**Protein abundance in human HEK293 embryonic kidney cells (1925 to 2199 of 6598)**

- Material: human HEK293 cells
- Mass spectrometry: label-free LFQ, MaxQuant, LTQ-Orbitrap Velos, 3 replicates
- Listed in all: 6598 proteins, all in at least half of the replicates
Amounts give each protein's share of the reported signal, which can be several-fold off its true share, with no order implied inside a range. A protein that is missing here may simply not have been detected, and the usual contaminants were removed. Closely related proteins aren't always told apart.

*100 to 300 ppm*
symbol	description
ATP6V1H	V-type proton ATPase subunit H
EIF4E	Eukaryotic translation initiation factor 4E
GPT2	Alanine aminotransferase 2
ISOC2	Isochorismatase domain-containing protein 2
LARP7	La-related protein 7
NHLRC2	NHL repeat-containing protein 2
PAPOLA	Poly(A) polymerase alpha
SCRIB	Protein scribble homolog
SF3B4	Splicing factor 3B subunit 4
SLFN11	Schlafen family member 11
SSR1	Translocon-associated protein subunit alpha
TRIP13	Pachytene checkpoint protein 2 homolog
WDR11	WD repeat-containing protein 11

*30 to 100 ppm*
symbol	protein_name
AACS	Acetoacetyl-CoA synthetase
AASDHPPT	L-aminoadipate-semialdehyde dehydrogenase-phosphopantetheinyl transferase
ABHD14B	Putative protein-lysine deacylase ABHD14B
ADISSP	Adipose-secreted signaling protein
ADPGK	ADP-dependent glucokinase
ADPRS	ADP-ribosylhydrolase ARH3
AFDN	Afadin
AGK	Acylglycerol kinase, mitochondrial
AGO2	Protein argonaute-2
AIMP2	Aminoacyl tRNA synthase complex-interacting multifunctional protein 2
AKAP8	A-kinase anchor protein 8
ALDH1B1	Aldehyde dehydrogenase X, mitochondrial
ALDH3A2	Aldehyde dehydrogenase family 3 member A2
ANAPC7	Anaphase-promoting complex subunit 7
AP2S1	AP-2 complex subunit sigma
APIP	Methylthioribulose-1-phosphate dehydratase
ARMC6	Armadillo repeat-containing protein 6
ATL3	Atlastin-3
ATP2B1	Plasma membrane calcium-transporting ATPase 1
ATP6V0A1	V-type proton ATPase 116 kDa subunit a 1
B7Z6D1	cDNA FLJ57430, highly similar to DNA-directed RNA polymerase II 33 kDa polypeptide (EC 2.7.7.6)
BAIAP2L1	BAR/IMD domain-containing adapter protein 2-like 1
BRD4	Bromodomain-containing protein 4
BTF3	Transcription factor BTF3
CAPZA2	F-actin-capping protein subunit alpha-2
CBX1	Chromobox protein homolog 1
CCS	Copper chaperone for superoxide dismutase
CDK5	Cyclin-dependent kinase 5
CDK6	Cyclin-dependent kinase 6
CEP170	Centrosomal protein of 170 kDa
CFAP20	Cilia- and flagella-associated protein 20
CFAP36	Cilia- and flagella-associated protein 36
CHAC2	Glutathione-specific gamma-glutamylcyclotransferase 2
CLPX	ATP-dependent clpX-like chaperone, mitochondrial
CNOT3	CCR4-NOT transcription complex subunit 3
COIL	Coilin
COMMD9	COMM domain-containing protein 9
COQ8A	Atypical kinase COQ8A, mitochondrial
COX5B	Cytochrome c oxidase subunit 5B, mitochondrial
CSNK2B	Casein kinase II subunit beta
CSRP1	Cysteine and glycine-rich protein 1
CTBP1	C-terminal-binding protein 1
DAD1	Dolichyl-diphosphooligosaccharide--protein glycosyltransferase subunit DAD1
DCXR	L-xylulose reductase
DDX24	ATP-dependent RNA helicase DDX24
DDX27	Probable ATP-dependent RNA helicase DDX27
DDX31	ATP-dependent DNA helicase DDX31
DEGS1	Sphingolipid delta(4)-desaturase DES1
DHX57	Putative ATP-dependent RNA helicase DHX57
DIDO1	Death-inducer obliterator 1
DIMT1	Dimethyladenosine transferase
DNAJC11	DnaJ homolog subfamily C member 11
DOCK3	Dedicator of cytokinesis protein 3
DYNLRB1	Dynein light chain roadblock-type 1
ECH1	Delta(3,5)-Delta(2,4)-dienoyl-CoA isomerase, mitochondrial
ECI1	Enoyl-CoA delta isomerase 1, mitochondrial
ECI2	Enoyl-CoA delta isomerase 2
EFHD2	EF-hand domain-containing protein D2
EIF1AX	Eukaryotic translation initiation factor 1A, X-chromosomal
EIF2B5	Translation initiation factor eIF2B subunit epsilon
ELOA	Elongin-A
EPB41L5	Band 4.1-like protein 5
ERC1	ELKS/Rab6-interacting/CAST family member 1
EXOSC3	Exosome complex component RRP40
FAF1	FAS-associated factor 1
FAU	Ubiquitin-like FUBI-ribosomal protein eS30 fusion protein
FDXR	NADPH:adrenodoxin oxidoreductase, mitochondrial
FHIP2A	FHF complex subunit HOOK interacting protein 2A
FHOD1	FH1/FH2 domain-containing protein 1
FNDC3A	Fibronectin type-III domain-containing protein 3A
FSD1	Fibronectin type III and SPRY domain-containing protein 1
GABPA	GA-binding protein alpha chain
GALE	UDP-glucose 4-epimerase
GFUS	GDP-L-fucose synthase
GGCT	Gamma-glutamylcyclotransferase
GID8	Glucose-induced degradation protein 8 homolog
GLDC	Glycine dehydrogenase (decarboxylating), mitochondrial
GLRX5	Glutaredoxin-related protein 5, mitochondrial
GNAI3	Guanine nucleotide-binding protein G(i) subunit alpha-3
GOLPH3L	Golgi phosphoprotein 3-like
GOPC	Golgi-associated PDZ and coiled-coil motif-containing protein
GPKOW	G-patch domain and KOW motifs-containing protein
GRIPAP1	GRIP1-associated protein 1
GRK2	Beta-adrenergic receptor kinase 1
GSTK1	Glutathione S-transferase kappa 1
GTF2F1	General transcription factor IIF subunit 1
GTF2F2	General transcription factor IIF subunit 2
GTF2H2C	General transcription factor IIH subunit 2-like protein
GTF3C3	General transcription factor 3C polypeptide 3
GYG1	Glycogenin-1
HMBS	Porphobilinogen deaminase
HMGN5	High mobility group nucleosome-binding domain-containing protein 5
HSP90AB2P	Putative heat shock protein HSP 90-beta 2
HSPB1	Heat shock protein beta-1
IBA57	Iron-sulfur cluster assembly factor IBA57, mitochondrial
IDI1	Isopentenyl-diphosphate Delta-isomerase 1
IFIT5	Interferon-induced protein with tetratricopeptide repeats 5
IGBP1	Immunoglobulin-binding protein 1
IRF2BP1	Interferon regulatory factor 2-binding protein 1
IVD	Isovaleryl-CoA dehydrogenase, mitochondrial
IVNS1ABP	Influenza virus NS1A-binding protein
KAT7	Histone acetyltransferase KAT7
KIF23	Kinesin-like protein KIF23
KIF2A	Kinesin-like protein KIF2A
LAMP2	Lysosome-associated membrane glycoprotein 2
LGMN	Legumain
LMAN2L	VIP36-like protein
LZTFL1	Leucine zipper transcription factor-like protein 1
MAP3K4	Mitogen-activated protein kinase kinase kinase 4
MED23	Mediator of RNA polymerase II transcription subunit 23
MEPCE	7SK snRNA methylphosphate capping enzyme
MFAP1	Microfibrillar-associated protein 1
MICOS13	MICOS complex subunit MIC13
MRPL19	Large ribosomal subunit protein bL19m
MRPS10	Small ribosomal subunit protein uS10m
MRPS15	Small ribosomal subunit protein uS15m
MRPS31	Small ribosomal subunit protein mS31
MTF2	Metal-response element-binding transcription factor 2
MTOR	Serine/threonine-protein kinase mTOR
MTR	Methionine synthase
MTX1	Metaxin-1
MYO1E	Unconventional myosin-Ie
MYO5A	Unconventional myosin-Va
NAA50	N-alpha-acetyltransferase 50
NADK2	NAD kinase 2, mitochondrial
NDC1	Nucleoporin NDC1
NDUFAF2	NADH dehydrogenase [ubiquinone] 1 alpha subcomplex assembly factor 2
NDUFB8	NADH dehydrogenase [ubiquinone] 1 beta subcomplex subunit 8, mitochondrial
NEDD8	Ubiquitin-like protein NEDD8
NEK9	Serine/threonine-protein kinase Nek9
NELFB	Negative elongation factor B
NELFE	Negative elongation factor E
NIBAN2	Protein Niban 2
NIPBL	Nipped-B-like protein
NKAP	NF-kappa-B-activating protein
NMT1	Glycylpeptide N-tetradecanoyltransferase 1
NUDT21	Cleavage and polyadenylation specificity factor subunit 5
NUP54	Nucleoporin p54
NVL	Nuclear valosin-containing protein-like
OSBPL3	Oxysterol-binding protein-related protein 3
OXSR1	Serine/threonine-protein kinase OSR1
P4HA1	Prolyl 4-hydroxylase subunit alpha-1
P4HA2	Prolyl 4-hydroxylase subunit alpha-2
PAIP1	Polyadenylate-binding protein-interacting protein 1
PDAP1	28 kDa heat- and acid-stable phosphoprotein
PDXDC1	Pyridoxal-dependent decarboxylase domain-containing protein 1
PFDN2	Prefoldin subunit 2
PHAX	Phosphorylated adapter RNA export protein
PHKG2	Phosphorylase b kinase gamma catalytic chain, liver/testis isoform
PIK3R4	Phosphoinositide 3-kinase regulatory subunit 4
PITPNA	Phosphatidylinositol transfer protein alpha isoform
PLBD2	Putative phospholipase B-like 2
POLA1	DNA polymerase alpha catalytic subunit
POLD1	DNA polymerase delta catalytic subunit
POLR1B	DNA-directed RNA polymerase I subunit RPA2
POLR1C	DNA-directed RNA polymerases I and III subunit RPAC1
POLR3D	DNA-directed RNA polymerase III subunit RPC4
POLR3E	DNA-directed RNA polymerase III subunit RPC5
PPM1A	Protein phosphatase 1A
PPP1R8	Nuclear inhibitor of protein phosphatase 1
PPP2R5D	Serine/threonine-protein phosphatase 2A 56 kDa regulatory subunit delta isoform
PPP6R1	Serine/threonine-protein phosphatase 6 regulatory subunit 1
PRKACA	cAMP-dependent protein kinase catalytic subunit alpha
PRKD1	Serine/threonine-protein kinase D1
PSME3IP1	PSME3-interacting protein
PSMG4	Proteasome assembly chaperone 4
PSPH	Phosphoserine phosphatase
PTDSS1	Phosphatidylserine synthase 1
PTGR1	Prostaglandin reductase 1
PTK2	Focal adhesion kinase 1
PTPN1	Tyrosine-protein phosphatase non-receptor type 1
PTRHD1	Putative peptidyl-tRNA hydrolase PTRHD1
PUDP	Pseudouridine-5'-phosphatase
PUM2	Pumilio homolog 2
PURA	Transcriptional activator protein Pur-alpha
PURB	Transcriptional regulator protein Pur-beta
PYCR2	Pyrroline-5-carboxylate reductase 2
RAB7A	Ras-related protein Rab-7a
RABEP1	Rab GTPase-binding effector protein 1
RABGGTA	Geranylgeranyl transferase type-2 subunit alpha
RALY	RNA-binding protein Raly
RB1	Retinoblastoma-associated protein
RBM15	RNA-binding protein 15
RBM22	Pre-mRNA-splicing factor RBM22
RBM34	RNA-binding protein 34
RCL1	RNA 3'-terminal phosphate cyclase-like protein
RFC3	Replication factor C subunit 3
RFC5	Replication factor C subunit 5
RIMOC1	RAB7A-interacting MON1-CCZ1 complex subunit 1
RIOK2	Serine/threonine-protein kinase RIO2
RPF1	Ribosome production factor 1
RPL26L1	Ribosomal protein uL24-like
RPS6KA5	Ribosomal protein S6 kinase alpha-5
RRP1	Ribosomal RNA processing protein 1 homolog A
RRP8	Ribosomal RNA-processing protein 8
RSF1	Remodeling and spacing factor 1
S100A11	Protein S100-A11
SAAL1	Protein SAAL1
SAFB2	Scaffold attachment factor B2
SCAF8	SR-related and CTD-associated factor 8
SCYL1	N-terminal kinase-like protein
SDCBP	Syntenin-1
SEC22B	Vesicle-trafficking protein SEC22b
SEC61A1	Protein transport protein Sec61 subunit alpha isoform 1
SEL1L	Protein sel-1 homolog 1
SEPHS1	Selenide, water dikinase 1
SERPINB1	Leukocyte elastase inhibitor
SETD3	Actin-histidine N-methyltransferase
SETD7	Histone-lysine N-methyltransferase SETD7
SFSWAP	Splicing factor, suppressor of white-apricot homolog
SGTB	Small glutamine-rich tetratricopeptide repeat-containing protein beta
SLC27A4	Long-chain fatty acid transport protein 4
SMG8	Nonsense-mediated mRNA decay factor SMG8
SNU13	NHP2-like protein 1
SPCS1	Signal peptidase complex subunit 1
SRSF4	Serine/arginine-rich splicing factor 4
ST1A5	cDNA FLJ37450 fis, clone BRAWH2010354, highly similar to Monoamine-sulfating phenol sulfotransferase (EC 2.8.2.1)
STAM	Signal transducing adapter molecule 1
STK4	Serine/threonine-protein kinase 4
STRN3	Striatin-3
SUMF2	Inactive C-alpha-formylglycine-generating enzyme 2
SUMO1	Small ubiquitin-related modifier 1
SUMO2	Small ubiquitin-related modifier 2
SUZ12	Polycomb protein SUZ12
SWAP70	Switch-associated protein 70
TAF2	Transcription initiation factor TFIID subunit 2
TARS3	Threonine--tRNA ligase 2, cytoplasmic
TELO2	Telomere length regulation protein TEL2 homolog
THOC5	THO complex subunit 5
TIMM23B/TIMM23	Mitochondrial import inner membrane translocase subunit Tim23B
TJP2	Tight junction protein 2
TM9SF1	Transmembrane 9 superfamily member 1
TMX3	Protein disulfide-isomerase TMX3
TOPBP1	DNA topoisomerase 2-binding protein 1
TPRKB	EKC/KEOPS complex subunit TPRKB
TRIP10	Cdc42-interacting protein 4
TRMT1L	tRNA (guanine(27)-N(2))-dimethyltransferase
TRMT5	tRNA (guanine(37)-N(1))-methyltransferase
TWF2	Twinfilin-2
TXN2	Thioredoxin, mitochondrial
TXNRD1	Thioredoxin reductase 1, cytoplasmic
UBE2C	Ubiquitin-conjugating enzyme E2 C
UBE2G1	Ubiquitin-conjugating enzyme E2 G1
UBE2G2	Ubiquitin-conjugating enzyme E2 G2
UBE2H	Ubiquitin-conjugating enzyme E2 H
UBXN6	UBX domain-containing protein 6
UBXN7	UBX domain-containing protein 7
UFC1	Ubiquitin-fold modifier-conjugating enzyme 1
UNK	RING finger protein unkempt homolog
UQCRH	Cytochrome b-c1 complex subunit 6, mitochondrial
USP10	Ubiquitin carboxyl-terminal hydrolase 10
UTP25	U3 small nucleolar RNA-associated protein 25 homolog
VAPB	Vesicle-associated membrane protein-associated protein B/C
VPS33B	Vacuolar protein sorting-associated protein 33B
WASHC5	WASH complex subunit 5
WASL	Actin nucleation-promoting factor WASL
WTAP	Pre-mRNA-splicing regulator WTAP
XRN1	5'-3' exoribonuclease 1
YTHDF3	YTH domain-containing family protein 3
ZC3H4	Zinc finger CCCH domain-containing protein 4
ZCCHC8	Zinc finger CCHC domain-containing protein 8
ZMYM4	Zinc finger MYM-type protein 4